# G3N0Q3, CULLIN_2 domain-containing protein, Bos taurus

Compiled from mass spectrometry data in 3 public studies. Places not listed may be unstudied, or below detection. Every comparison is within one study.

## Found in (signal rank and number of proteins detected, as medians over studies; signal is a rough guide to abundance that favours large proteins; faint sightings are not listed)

• 8-12 cell embryo | no. 140 of 1600 (1 study)
• oocytes | no. 110 of 840 (1 study)
• embryo | no. 210 of 1700 (1 study)
• 4-6 cell embryo | no. 340 of 1600 (1 study)
• blastocyst | no. 990 of 2000 (1 study)

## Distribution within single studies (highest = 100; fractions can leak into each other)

• 8-12 cell embryo 100, 4-6 cell embryo 48, blastocyst 19

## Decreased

• blastocyst vs 8-12 cell stage — pools of 4 in vivo-developed embryos from Holstein donor cows — 2.5× (n=4)